Title: Trypanosoma cruzi TCDM_05015 (Cytochrome c oxidase subunit IV)

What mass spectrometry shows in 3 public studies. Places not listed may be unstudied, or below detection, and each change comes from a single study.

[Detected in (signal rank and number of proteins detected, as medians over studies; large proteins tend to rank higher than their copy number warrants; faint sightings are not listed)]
- cultured cells | #85 of 3200 (3 studies, 36 to 270)
- cultured cells (Trypanosoma cruzi with Rattus norvegicus) | #180 of 3100 (1 study)
- cultured cells | #150 of 1900 (1 study)

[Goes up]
- metacyclic trypomastigotes vs epimastigotes [Trypanosoma cruzi Sylvio X10 metacyclic trypomastigotes purified from culture vs Trypanosoma cruzi Sylvio X10 epimastigotes from axenic culture]: 2x (n=4)
- amastigotes vs epimastigotes [Trypanosoma cruzi Sylvio X10 amastigotes purified from infected H9-C2 cardiomyocyte cultures vs Trypanosoma cruzi Sylvio X10 epimastigotes from axenic culture]: 1.4x (n=4)